## GAR1, H/ACA ribonucleoprotein complex subunit in Gallus gallus

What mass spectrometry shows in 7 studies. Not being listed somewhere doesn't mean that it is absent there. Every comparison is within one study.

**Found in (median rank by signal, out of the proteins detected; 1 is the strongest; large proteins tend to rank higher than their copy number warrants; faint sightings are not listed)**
- chondrogenic micromass culture: rank 860 of 5900 (1 study)
- DT40 cells: rank 1200 of 5100 (2 studies, 950 to 1400)
- bursa of Fabricius (Gallus gallus with Reticuloendotheliosis virus): rank 1300 of 5600 (1 study)
- liver: rank 1700 of 5300 (1 study)
- midbrain: rank 2100 of 5800 (1 study)
- brain: rank 2900 of 6300 (1 study)

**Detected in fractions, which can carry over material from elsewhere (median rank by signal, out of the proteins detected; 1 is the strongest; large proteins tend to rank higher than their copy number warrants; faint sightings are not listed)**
- DT40 cells, chromatin: rank 930 of 4200 (1 study)